Title: Zymomonas mobilis ZMO0021 (4Fe-4S ferredoxin-type domain-containing protein)

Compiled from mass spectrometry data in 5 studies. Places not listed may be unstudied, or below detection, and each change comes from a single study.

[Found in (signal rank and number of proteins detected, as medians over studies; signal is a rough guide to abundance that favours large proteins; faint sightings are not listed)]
- cultured cells; rank 650 of 1500 (5 studies, 210 to 860)

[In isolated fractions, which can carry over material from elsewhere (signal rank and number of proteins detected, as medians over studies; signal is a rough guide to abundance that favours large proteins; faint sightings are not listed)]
- cultured cells, culture medium; rank 340 of 1200 (1 study)

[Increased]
- sucrose-adapted growth vs glucose growth — cell pellets of Zymomonas mobilis ZM4 expressing Caulobacter crescentus glycosyl hydrolase GH3 — 1.5× (n=3)
- 0.15 M isobutanol vs untreated minimal medium — Zymomonas mobilis ZM4 cultures grown anaerobically — 1.6× (n=4)

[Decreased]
- aerobic vs anaerobic growth, rich medium, growth phase — Zymomonas mobilis ZM4 cells grown in rich medium with glucose — 3.8× (n=3)
- aerobic vs anaerobic growth, rich medium, stationary phase — Zymomonas mobilis ZM4 cells grown in rich medium with glucose — 4.8× (n=3)
- minimal vs rich medium, anaerobic, growth phase — Zymomonas mobilis ZM4 cells grown in minimal medium with glucose vs Zymomonas mobilis ZM4 cells grown in rich medium with glucose — 1.7× (n=3)
- 50% hydrolysate vs minimal medium — Zymomonas mobilis ZM4 cultures grown anaerobically — 1.8× (n=3)